# Cytosolic proteome of cultured mouse small intestinal epithelial cells from a sequential liver fluke co-culture model (1 to 274 of 4941)

Juveniles of the liver fluke Fasciola hepatica first meet the intestinal epithelium when they penetrate the gut wall after excystment. In this model, cultured mouse small intestinal epithelial cells were exposed to newly excysted juveniles as the first step of a sequential co-culture, and the cells were fractionated. This page pools the cytosolic fraction across control and co-culture conditions.

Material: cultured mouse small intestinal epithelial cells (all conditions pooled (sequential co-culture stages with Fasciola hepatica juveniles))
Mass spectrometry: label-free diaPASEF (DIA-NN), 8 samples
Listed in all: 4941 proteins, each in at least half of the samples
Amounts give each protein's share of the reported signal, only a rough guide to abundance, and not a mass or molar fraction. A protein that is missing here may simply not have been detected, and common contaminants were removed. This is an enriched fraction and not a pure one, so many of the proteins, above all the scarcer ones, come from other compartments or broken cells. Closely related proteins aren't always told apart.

1. Eef1a1  1.7%, annotated in: cytoplasm and nucleus
2. S100a6  1.4%, annotated in: nucleus and cytoplasm
3. Hspa8  1.4%, annotated in: cytoplasm and melanosome
4. Actb/Actg1  1.3%, annotated in: cytoplasm and cytoskeleton
5. H2ac21  1.3%, annotated in: nucleus and chromosome
6. Gapdh  1.2%, annotated in: cytoplasm and cytosol
7. Pkm  1%, annotated in: cytoplasm and nucleus
8. Hsp90ab1  0.99%, annotated in: cytoplasm and melanosome
9. Ppia  0.82%, annotated in: cytoplasm and secreted
10. Ldha  0.73%, annotated in: cytoplasm
11. Rps27a  0.64%, annotated in: cytoplasm and nucleus
12. H3-5/H3c1/H3c2/…  0.63%, annotated in: nucleus and chromosome
13. Anxa2  0.61%, annotated in: secreted and extracellular space
14. Ahnak  0.6%
15. Ran  0.58%, annotated in: nucleus and cytoplasm
16. Rps9  0.55%, annotated in: cytoplasm and nucleus
17. Prdx6  0.55%, annotated in: cytoplasm and lysosome
18. Prdx1  0.54%, annotated in: cytoplasm
19. Hsp90aa1  0.51%, annotated in: nucleus and cytoplasm
20. Tuba1a/Tuba1c  0.51%, annotated in: cytoplasm and cytoskeleton
21. Pgk1  0.44%, annotated in: cytoplasm and cytosol
22. Aldoa  0.44%, annotated in: cytoplasm and myofibril
23. Eef1g  0.43%
24. Eef2  0.43%, annotated in: cytoplasm and nucleus
25. Vcp  0.43%, annotated in: cytoplasm and cytosol
26. Nme1  0.43%, annotated in: cytoplasm and nucleus
27. Anxa3  0.41%
28. Pdia3  0.41%, annotated in: endoplasmic reticulum and melanosome
29. Actn3/Actn4/Actn1  0.41%
30. Eno1  0.4%, annotated in: cytoplasm and cell membrane
31. Rps18  0.4%, annotated in: cytoplasm
32. Tpm3  0.38%, annotated in: cytoplasm and cytoskeleton
33. Rpl18  0.35%, annotated in: cytoplasm and cytosol
34. Rps8  0.35%, annotated in: cytoplasm and membrane
35. Esd  0.35%, annotated in: cytoplasm and cytoplasmic vesicle
36. Rps25  0.34%, annotated in: cytoplasm
37. Ywhaz  0.33%, annotated in: cytoplasm and melanosome
38. Pgk2/Pgk1  0.33%, annotated in: cytoplasm
39. Tkt  0.33%
40. Tpi1  0.32%, annotated in: cytoplasm
41. Pfn1  0.31%, annotated in: cytoplasm and cytoskeleton
42. Vim  0.31%, annotated in: cytoplasm and cytoskeleton
43. Rps3  0.31%, annotated in: cytoplasm and nucleus
44. P4hb  0.31%, annotated in: endoplasmic reticulum and melanosome
45. Rpl13  0.31%, annotated in: cytoplasm
46. Eif4a2/Eif4a1  0.3%
47. Hsp90b1  0.29%, annotated in: endoplasmic reticulum and sarcoplasmic reticulum lumen
48. Anxa5  0.29%
49. Gsto1  0.29%, annotated in: cytoplasm and cytosol
50. Rpsa  0.29%, annotated in: cell membrane and cytoplasm
51. Pgam1  0.28%
52. Taldo1  0.28%, annotated in: nucleus and cytoplasm
53. Tagln2  0.28%
54. Rps16  0.27%, annotated in: cytoplasm and nucleus
55. Rps3a  0.27%, annotated in: cytoplasm and nucleus
56. Npm1  0.27%, annotated in: nucleus and nucleolus
57. Hspa5  0.26%, annotated in: endoplasmic reticulum and melanosome
58. Ncl  0.26%, annotated in: nucleus and nucleolus
59. Rps14  0.25%, annotated in: cytoplasm and nucleus
60. Rpl35  0.24%, annotated in: cytoplasm
61. Rps13  0.24%, annotated in: cytoplasm and nucleus
62. H4c1  0.24%, annotated in: nucleus and chromosome
63. Rpl14  0.24%, annotated in: cytoplasm
64. Rpl27a  0.24%, annotated in: cytoplasm
65. Rpl34  0.24%, annotated in: cytoplasm and cytosol
66. Rpl12  0.24%, annotated in: cytoplasm
67. Lgals1  0.23%, annotated in: secreted and extracellular space
68. Rps4x  0.23%, annotated in: cytoplasm and nucleus
69. Flnb  0.22%, annotated in: cytoplasm and cell cortex
70. Rps6  0.22%, annotated in: cytoplasm and nucleus
71. Prdx5  0.22%, annotated in: mitochondrion and cytoplasm
72. Rpl19  0.21%, annotated in: cytoplasm
73. Rps15a  0.2%, annotated in: cytoplasm and nucleus
74. Stip1  0.2%, annotated in: cytoplasm and nucleus
75. Tpm4  0.2%, annotated in: cytoplasm and cytoskeleton
76. Cct8  0.2%, annotated in: cytoplasm and cytoskeleton
77. Rack1  0.2%, annotated in: cell membrane and cytoplasm
78. Adgb  0.2%, found in 4 of 8, annotated in: cell projection and cilium
79. Rpl4  0.19%, annotated in: cytoplasm
80. Rps28  0.19%, annotated in: cytoplasm and cytosol
81. Rpl27  0.19%, annotated in: cytoplasm and cytosol
82. Tubb5  0.19%, annotated in: cytoplasm and cytoskeleton
83. Ywhae  0.19%, annotated in: nucleus and cytoplasm
84. Mdh2  0.19%, annotated in: mitochondrion
85. Rps7  0.19%, annotated in: cytoplasm and cytoskeleton
86. Rps2  0.19%, annotated in: cytoplasm and nucleus
87. Rpl6  0.18%, annotated in: cytoplasm and cytosol
88. Arhgdia  0.18%, annotated in: cytoplasm
89. Rpl23  0.18%, annotated in: cytoplasm
90. Akr1b1  0.18%, annotated in: cytoplasm
91. Akr1b8  0.18%, annotated in: cytoplasm
92. Rpl26  0.18%, annotated in: cytoplasm
93. Got1  0.18%, annotated in: cytoplasm
94. S100a4  0.18%, annotated in: secreted and nucleus
95. Ahnak2  0.18%
96. Rpl7  0.18%, annotated in: cytoplasm
97. Psma4  0.18%, annotated in: cytoplasm and nucleus
98. Calr  0.18%, annotated in: endoplasmic reticulum and cytoplasm
99. Txnrd1  0.18%, annotated in: cytoplasm
100. Rhoc/Rhoa  0.18%, annotated in: cell membrane and cleavage furrow
101. Rpl35a  0.17%, annotated in: cytoplasm
102. Tubb4a  0.17%, annotated in: cytoplasm and cytoskeleton
103. Mif  0.17%, annotated in: secreted and cytoplasm
104. Cfl1  0.17%, annotated in: nucleus and cytoplasm
105. Rps27/Rps27l  0.17%, annotated in: cytoplasm and nucleus
106. Clic1  0.17%, annotated in: nucleus and cytoplasm
107. Rpl31  0.17%, annotated in: cytoplasm
108. Rps20  0.16%, annotated in: cytoplasm
109. Tnnc2  0.16%
110. Txn  0.16%, annotated in: nucleus and cytoplasm
111. Rplp2  0.16%
112. Ptges3  0.16%, annotated in: cytoplasm
113. Pcna  0.16%, annotated in: nucleus
114. Rbbp4/Rbbp7  0.16%, annotated in: nucleus and chromosome
115. Rpl7a  0.16%, annotated in: cytoplasm
116. Rpl10a  0.16%, annotated in: cytoplasm
117. Rpl10  0.16%, annotated in: cytoplasm
118. Arf4/Arf1/Arf5/…  0.16%, annotated in: Golgi and membrane
119. Cltc  0.15%, annotated in: cytoplasmic vesicle membrane and membrane
120. Gpi  0.15%, annotated in: cytoplasm and secreted
121. Rps11  0.15%, annotated in: cytoplasm and nucleus
122. Sod1  0.15%, annotated in: cytoplasm and nucleus
123. Hspe1  0.15%, annotated in: mitochondrion
124. Rpl15  0.15%, annotated in: cytoplasm
125. Rplp0  0.15%, annotated in: nucleus and cytoplasm
126. Actn1  0.15%, annotated in: cytoplasm and cytoskeleton
127. Phgdh  0.15%
128. Prdx2  0.15%, annotated in: cytoplasm
129. Fscn1  0.15%, annotated in: cytoplasm and cytosol
130. Rps21  0.14%, annotated in: cytoplasm and cytosol
131. Actn4  0.14%, annotated in: nucleus and cytoplasm
132. Psmb7  0.14%, annotated in: cytoplasm and nucleus
133. Aldh2  0.14%, annotated in: mitochondrion
134. Cct3  0.14%, annotated in: cytoplasm
135. Psma7  0.14%, annotated in: cytoplasm and nucleus
136. Rps19  0.14%, annotated in: cytoplasm and nucleus
137. Tuba4a  0.14%, annotated in: cytoplasm and cytoskeleton
138. Msn  0.14%, annotated in: cell membrane and cytoplasm
139. Rpl24  0.14%, annotated in: cytoplasm
140. Rpl23a  0.14%, annotated in: cytoplasm and nucleus
141. Ranbp1  0.14%
142. H2bc7/H2bc14/H2bc3/…  0.14%, annotated in: nucleus and chromosome
143. Rpl22  0.14%, annotated in: cytoplasm
144. Cavin1  0.14%, annotated in: membrane and caveola
145. Rps26  0.14%, annotated in: cytoplasm and cytosol
146. Ak2  0.14%, annotated in: mitochondrion
147. Rpl8  0.13%, annotated in: cytoplasm
148. Rpl13a  0.13%, annotated in: cytoplasm
149. Fkbp1a  0.13%, annotated in: cytoplasm and cytosol
150. Akr1b10  0.13%
151. Pa2g4  0.13%, annotated in: cytoplasm and nucleus
152. Ywhah  0.13%, annotated in: cytoplasm
153. Rpl11  0.13%, annotated in: nucleus and nucleolus
154. Uba1  0.13%, annotated in: cytoplasm and mitochondrion
155. Ywhag  0.13%, annotated in: cytoplasm and cytosol
156. Gns  0.13%, annotated in: lysosome
157. Flna  0.12%, annotated in: cytoplasm and cell cortex
158. Rpl18a  0.12%, annotated in: cytoplasm
159. Rps5  0.12%, annotated in: cytoplasm and nucleus
160. Myl12b  0.12%
161. Vat1  0.12%, annotated in: cytoplasm and mitochondrion
162. Pebp1  0.12%, annotated in: cytoplasm
163. Hnrnpk  0.11%, annotated in: cytoplasm and nucleus
164. Eif4a1  0.11%, annotated in: cytoplasm and perinuclear region
165. Hspa4  0.11%, annotated in: cytoplasm
166. Pdlim1  0.11%, annotated in: cytoplasm and cytoskeleton
167. Hint1  0.11%, annotated in: cytoplasm and nucleus
168. Rps12  0.11%, annotated in: nucleus and nucleolus
169. Pcbp1  0.11%, annotated in: nucleus and cytoplasm
170. Myh9  0.11%, annotated in: cytoplasm and cytoskeleton
171. Psat1  0.11%
172. Ddx39a/Ddx39b  0.11%, annotated in: nucleus and cytoplasm
173. Arvcf  0.11%, annotated in: cell junction and adherens junction
174. St13  0.11%, annotated in: cytoplasm
175. Fasn  0.11%, annotated in: cytoplasm and melanosome
176. Psmc3  0.11%, annotated in: cytoplasm and nucleus
177. Kpnb1  0.11%, annotated in: cytoplasm and nucleus
178. Cct4  0.11%, annotated in: cytoplasm and melanosome
179. Fau  0.11%, annotated in: nucleus and cytoplasm
180. Anxa1  0.11%, annotated in: nucleus and cytoplasm
181. Got2  0.1%, annotated in: mitochondrion and cell membrane
182. Sumo2  0.1%, annotated in: nucleus and pml body
183. Tln1  0.1%, annotated in: cell projection and ruffle membrane
184. Rars1  0.1%, annotated in: cytoplasm and cytosol
185. Rpl36  0.1%, annotated in: cytoplasm and cytosol
186. Fus  0.1%, annotated in: nucleus
187. Psmd13  0.1%
188. Ube2v2  0.1%
189. Hnrnpu  0.1%, annotated in: nucleus and chromosome
190. Fabp5  0.1%, annotated in: cytoplasm and nucleus
191. Pabpc1  0.1%, annotated in: cytoplasm and stress granule
192. Rab11b/Rab11a  0.1%, annotated in: recycling endosome membrane and cytoplasmic vesicle
193. Ube2n  0.1%, annotated in: nucleus and cytoplasm
194. Snrpb  0.099%, annotated in: cytoplasm and cytosol
195. Psmd11  0.099%
196. Rpl32  0.098%, annotated in: cytoplasm
197. Psmb1  0.098%, annotated in: cytoplasm and nucleus
198. Akr1a1  0.098%, annotated in: cytoplasm and cytosol
199. Vcl  0.097%, annotated in: cell membrane and cell junction
200. Hmgb1  0.097%, annotated in: nucleus and cytoplasm
201. Rpl29  0.097%, annotated in: cytoplasm
202. Cct6a  0.096%, annotated in: cytoplasm
203. Flnc  0.096%, annotated in: cytoplasm and membrane
204. Atp5f1b  0.096%, annotated in: mitochondrion
205. Tpm1  0.095%, annotated in: cytoplasm and cytoskeleton
206. Hnrnpa2b1  0.094%, annotated in: nucleus and nucleoplasm
207. Rpl3  0.094%, annotated in: nucleus and nucleolus
208. Eif2s1  0.094%, annotated in: cytoplasm and stress granule
209. Acta1  0.093%, annotated in: cytoplasm and cytoskeleton
210. Cct7  0.093%, annotated in: cytoplasm
211. Nme2  0.092%, annotated in: cytoplasm and cell projection
212. Psmc1  0.092%, annotated in: cytoplasm and nucleus
213. Psmc2  0.091%, annotated in: cytoplasm
214. Ppib  0.091%, annotated in: endoplasmic reticulum and melanosome
215. Lasp1  0.09%, annotated in: cytoplasm and cell cortex
216. Rps23  0.09%, annotated in: cytoplasm and cytosol
217. Wdr1  0.09%, annotated in: cytoplasm and cytoskeleton
218. Ppp2r1a  0.09%, annotated in: cytoplasm and nucleus
219. Ahcy  0.09%, annotated in: cytoplasm and melanosome
220. Eif2s3x/Eif2s3y  0.089%, annotated in: cytoplasm and cytosol
221. Gstp1  0.087%, annotated in: cytoplasm and mitochondrion
222. Psma1  0.087%, annotated in: cytoplasm and nucleus
223. Glo1  0.087%
224. Eif3a  0.087%, annotated in: cytoplasm and cytoskeleton
225. Npc2  0.086%, annotated in: secreted and endoplasmic reticulum
226. Eef1b  0.086%
227. Kars1  0.086%, annotated in: cytoplasm and cytosol
228. Rad23b  0.085%, annotated in: nucleus and cytoplasm
229. Akr1e2  0.085%, annotated in: cytoplasm
230. Rpl30  0.085%, annotated in: cytoplasm
231. Pdia6  0.085%, annotated in: endoplasmic reticulum and cell membrane
232. Calu  0.085%, annotated in: endoplasmic reticulum and Golgi
233. Ywhaq  0.084%, annotated in: cytoplasm
234. Psmb6  0.084%, annotated in: cytoplasm and nucleus
235. H1-5  0.084%, annotated in: nucleus and chromosome
236. Ddx5  0.083%, annotated in: nucleus and nucleolus
237. Eif5a  0.083%, annotated in: cytoplasm and nucleus
238. Arpc4  0.083%, annotated in: cytoplasm and cytoskeleton
239. Cct5  0.083%, annotated in: cytoplasm and cytoskeleton
240. Txnl1  0.082%, annotated in: cytoplasm and nucleus
241. Psmb2  0.082%, annotated in: cytoplasm and nucleus
242. Set  0.082%, annotated in: cytoplasm and cytosol
243. Hspd1  0.082%, annotated in: mitochondrion
244. Tcp1  0.082%, annotated in: cytoplasm and cytosol
245. Rac1  0.081%, annotated in: cell membrane and melanosome
246. Ftl1  0.081%, annotated in: cytoplasm and cytoplasmic vesicle
247. Psma6  0.08%, annotated in: cytoplasm and nucleus
248. Psma5  0.08%, annotated in: cytoplasm and nucleus
249. Ganab  0.079%, annotated in: endoplasmic reticulum and Golgi
250. Snrpe  0.079%, annotated in: cytoplasm and cytosol
251. Ptma  0.079%, annotated in: nucleus
252. Serpinb6  0.079%, annotated in: cytoplasm
253. Clta  0.079%, annotated in: cytoplasmic vesicle membrane and membrane
254. Ybx1  0.078%, annotated in: cytoplasm and nucleus
255. Dpysl3  0.078%, annotated in: cytoplasm and cell projection
256. Myl6  0.078%
257. Eif6  0.078%, annotated in: cytoplasm and nucleus
258. Nucks1  0.078%, annotated in: nucleus and chromosome
259. Eef1d  0.077%, annotated in: nucleus
260. Rpl28  0.077%, annotated in: cytoplasm
261. Dars1  0.077%, annotated in: cytoplasm
262. Gm5478  0.077%
263. Syncrip  0.076%, annotated in: nucleus and nucleoplasm
264. Uba1y/Uba1  0.076%
265. Cycs  0.076%, annotated in: mitochondrion
266. Capg  0.076%, annotated in: nucleus and cytoplasm
267. Psmd14  0.076%
268. Calm1/Calm2/Calm3  0.075%, annotated in: cytoplasm and cytoskeleton
269. Galk1  0.075%
270. Mtap  0.074%, annotated in: cytoplasm and nucleus
271. Plec  0.073%, annotated in: cytoplasm and cytoskeleton
272. Hnrnpab  0.073%, annotated in: nucleus and cytoplasm
273. Cs  0.073%, annotated in: mitochondrion
274. Ctsb  0.072%, annotated in: lysosome and melanosome

Translation elongation factors, ribosomal proteins and glycolytic enzymes (Gapdh, Pkm, Ldha, Pgk1, Aldoa, Eno1) dominate, as expected for a soluble cytosolic extract. S100a6 and several annexins (Anxa2, Anxa3, Anxa5) rank high. Histones are also present, so some nuclear material entered this fraction.